**HNRNPK (Heterogeneous nuclear ribonucleoprotein K) in Chlorocebus sabaeus**

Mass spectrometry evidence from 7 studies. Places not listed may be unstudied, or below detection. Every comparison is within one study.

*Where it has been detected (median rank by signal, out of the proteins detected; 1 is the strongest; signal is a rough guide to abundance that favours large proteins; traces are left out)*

COS-7 cells; #53 of 7900 (1 study)
Vero E6 cells (Chlorocebus sabaeus with Severe acute respiratory syndrome coronavirus 2); #93 of 2900 (6 studies, 53 to 500)
Vero E6 cells; #380 of 5100 (2 studies, 190 to 560)